**Arabidopsis thaliana At5g18630 Alpha/beta-Hydrolases superfamily protein**

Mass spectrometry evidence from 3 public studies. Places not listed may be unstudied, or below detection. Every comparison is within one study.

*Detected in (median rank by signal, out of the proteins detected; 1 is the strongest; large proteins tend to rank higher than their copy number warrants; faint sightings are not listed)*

- seed | no. 4500 of 7800 (1 study)

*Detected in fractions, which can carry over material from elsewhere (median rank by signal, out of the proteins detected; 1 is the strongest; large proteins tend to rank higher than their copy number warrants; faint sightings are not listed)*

- seed, polysomes | no. 1700 of 6400 (1 study)

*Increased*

- Cvi-0 vs Col-0, imbibed seeds, polysomal fraction — seeds of Arabidopsis thaliana accession Cvi-0 vs seeds of Arabidopsis thaliana accession Col-0 — 1.7× (n=3)
- carbon starvation vs control with carbon — Arabidopsis thaliana Col-0 plants — 3.4× (n=4)
- carbon starvation vs control with carbon, in atg7 knockout — Arabidopsis thaliana plants — 16× (n=4)
- carbon starvation vs control with carbon, in atg8 nine-gene mutant — Arabidopsis thaliana plants — 4.3× (n=4)

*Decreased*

- imbibed (48 h) vs after-ripened seeds, monosomal fraction — seeds of Arabidopsis thaliana accession Col-0 — 3.9× (n=3)